## Inosine-5-monophosphate dehydrogenase (guaB) in Rhizobium favelukesii

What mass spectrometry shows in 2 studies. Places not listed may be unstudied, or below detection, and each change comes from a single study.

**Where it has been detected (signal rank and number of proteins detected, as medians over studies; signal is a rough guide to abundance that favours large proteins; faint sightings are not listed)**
- cultured cells	no. 240 of 3300 (1 study)

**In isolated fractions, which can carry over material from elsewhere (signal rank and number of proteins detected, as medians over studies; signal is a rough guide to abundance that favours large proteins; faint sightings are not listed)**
- cultured cells, membranes	no. 110 of 2800 (1 study)
- cultured cells, cytosol	no. 180 of 1800 (1 study)